## ITPK1, Inositol-tetrakisphosphate 1-kinase 1, Arabidopsis thaliana

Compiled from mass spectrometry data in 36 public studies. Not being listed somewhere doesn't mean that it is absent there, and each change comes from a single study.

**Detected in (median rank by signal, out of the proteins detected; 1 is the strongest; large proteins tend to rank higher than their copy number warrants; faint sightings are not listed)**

  seed: rank 1200 of 7800 (1 study)
  cell suspension culture: rank 1000 of 4800 (1 study)
  root: rank 1700 of 5700 (6 studies, 1100 to 4000)
  dry seed: rank 1200 of 2800 (1 study)
  seedling: rank 1700 of 5000 (11 studies, middle half 1400 to 2100)
  cultured cells: rank 1600 of 3500 (3 studies, 1200 to 3200)
  leaf: rank 1700 of 3100 (4 studies, 1500 to 2100)
  leaf epidermis (Arabidopsis thaliana with Fusarium graminearum): rank 1900 of 3600 (1 study)
  leaf epidermis: rank 2100 of 3700 (1 study)
  shoot: rank 2300 of 4400 (3 studies, 1900 to 2500)
  whole plant: rank 2500 of 4600 (4 studies, 1600 to 4500)
  mature pollen: rank 2400 of 3700 (1 study)
  rosette: rank 2500 of 4000 (2 studies, 1700 to 3300)

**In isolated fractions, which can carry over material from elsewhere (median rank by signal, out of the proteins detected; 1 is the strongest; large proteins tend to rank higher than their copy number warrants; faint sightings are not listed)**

  cell suspension culture, soluble fraction: rank 430 of 6000 (1 study)

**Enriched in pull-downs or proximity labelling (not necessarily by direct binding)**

  PNET1-TurboID pull-down vs wild type, in streptavidin pull-downs of biotinylated proteins from 4-day-old Arabidopsis thaliana seedlings: quantified only in PNET1-TurboID (n=2)